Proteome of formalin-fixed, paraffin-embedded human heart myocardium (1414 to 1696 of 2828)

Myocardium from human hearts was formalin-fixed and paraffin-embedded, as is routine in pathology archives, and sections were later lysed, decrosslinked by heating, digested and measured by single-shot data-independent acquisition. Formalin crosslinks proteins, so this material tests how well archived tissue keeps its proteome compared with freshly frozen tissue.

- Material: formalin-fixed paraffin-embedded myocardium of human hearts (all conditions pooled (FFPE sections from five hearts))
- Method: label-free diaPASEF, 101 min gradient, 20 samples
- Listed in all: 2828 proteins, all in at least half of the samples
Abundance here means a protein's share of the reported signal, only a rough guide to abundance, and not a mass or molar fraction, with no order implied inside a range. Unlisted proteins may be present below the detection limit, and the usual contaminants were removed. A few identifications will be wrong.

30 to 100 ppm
- ABCB8
- ABCE1
- ACOT11
- ACSF2
- ACSL3
- ACY1
- AEBP1
- AGRN
- AHSA1
- ALDH1L1
- ALDOB
- ANK2
- AP1G1
- AP1M1
- AP2S1
- APRT
- ARG1
- ARL1
- ARL3
- ARPC1A
- ARPC5
- ASPN
- B2M
- BAG6
- BCAP31
- BCL2L13
- BCO2
- BHMT
- BPGM
- BPHL
- C1S
- C6orf136
- C8orf82
- CAND2
- CARS2
- CAVIN3
- CBR4
- CCDC127
- CES2
- CFHR1
- CIRBP
- COL14A1
- COL28A1
- COPA
- COPG1
- COPS5
- COPZ1
- CORO1A
- CPQ
- CRKL
- CSDE1
- CSNK2A1
- CUL4A
- DDI2
- DDX5
- DHODH
- DNAJA4
- DPP3
- DSC2
- DTYMK
- EARS2
- EFEMP1
- EIF1AX
- EIF3A
- EIF3CL/EIF3C
- EIF4A3
- EIF4B
- EIF4G1
- EIF5
- ELN
- EML1
- EPB41
- EPB42
- EPHX2
- ERGIC1
- ERH
- ETHE1
- F9
- FAM136A
- FASN
- FDPS
- FHIT
- FKBP4
- FLII
- FNTA
- FXR1
- GALT
- GART
- GET3
- GJA1
- GLUL
- GMPR
- GNAO1
- GPC1
- GPD2
- GPS1
- GRSF1
- GSK3B
- H1-10
- HDLBP
- HIKESHI
- HMGB2
- HNRNPDL
- HNRNPL
- HSDL1
- HSPA12B
- HSPBP1
- HTRA2
- HYOU1
- IGHV1-2
- IGHV1-3
- IGHV3-49
- IGHV3-74
- IGKV3D-15
- IGLV1-47
- IGLV1-51
- ILF2
- IMPDH2
- IPO5
- ISCA2
- IST1
- KANK2
- KIF5B
- KTN1
- LACTB
- LASP1
- LMCD1
- LPP
- LRP1
- LSM3
- LYRM4
- MAGOH/MAGOHB
- MAGT1
- MAP1B
- MAPKAPK3
- MAPRE2
- MAT2A
- MAT2B
- MGLL
- MLEC
- MOGS
- MRC1
- MRPL12
- MRPL18
- MRPL19
- MRPL21
- MRPL24
- MRPL27
- MRPL37
- MRPL50
- MRPL53
- MRPS18B
- MRPS2
- MRPS33
- MRPS7
- MRPS9
- MTFP1
- MYH10
- MYLK
- NADK2
- NAP1L1
- NARS1
- NCLN
- NDRG1
- NDUFA1
- NDUFAF4
- NEDD8
- NOL3
- NPLOC4
- NPTN
- NRP1
- NUBPL
- NUCB1
- NUDT19
- NUDT3
- OXSR1
- PALM2AKAP2
- PDE1C
- PDE3A
- PDK4
- PECAM1
- PEF1
- PFDN4
- PFDN6
- PFKL
- PGM2
- PGRMC1
- PHKB
- PICALM
- PIN1
- PITPNA
- PLD3
- PLS3
- PLTP
- PML
- PODXL
- POLDIP2
- POPDC2
- POR
- PPA1
- PPCS
- PPP1R13L
- PPP3CA
- PPP5C
- PRKAB2
- PRKDC
- PRMT1
- PRMT5
- PROB1
- PRPS1
- PRUNE1
- PSMD1
- PSMD4
- PSMF1
- PTPN11
- QKI
- RAB13
- RAB4A
- RALB
- RASIP1
- RBMX
- RBPMS
- RDH13
- RMDN1
- RNPEP
- RO60
- ROCK2
- RPL3
- RPLP1
- RPS29
- RRAD
- RRAGC
- RRAS2
- RRBP1
- RRM2B
- RTN3
- RTN4
- RTN4IP1
- SAMHD1
- SARS2
- SCCPDH
- SCRN1
- SDCBP
- SEC31A
- SEPTIN11
- SERPIND1
- SF3B3
- SIGMAR1
- SLC27A6
- SLC2A4
- SMTN
- SQOR
- SSB
- STAT3
- STT3B
- SUPV3L1
- TARDBP
- THEM6
- TJP1
- TJP2
- TMEM11
- TMX1
- TNPO1
- TOLLIP
- TOM1
- TOMM70
- TRAPPC3
- TRIP10
- TTLL12
- TUBB2A
- TWF2
- TXLNB
- TXNDC17
- TYMP
- UBE2D1
- UBE2K
- UBE2M
- UBQLN1
- VAPB
- VLDLR
- VTA1
- XIRP2
- XPO1